## Equus caballus CHTOP, chromatin target of PRMT1

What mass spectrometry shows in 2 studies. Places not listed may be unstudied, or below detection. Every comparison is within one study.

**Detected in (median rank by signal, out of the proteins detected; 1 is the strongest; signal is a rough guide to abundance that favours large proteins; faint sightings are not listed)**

articular cartilage: rank 2100 of 3000 (1 study)
right atrium: rank 2700 of 4800 (1 study)
left ventricle: rank 2700 of 4500 (1 study)
right ventricle: rank 2700 of 4600 (1 study)
left atrium: rank 2900 of 4500 (1 study)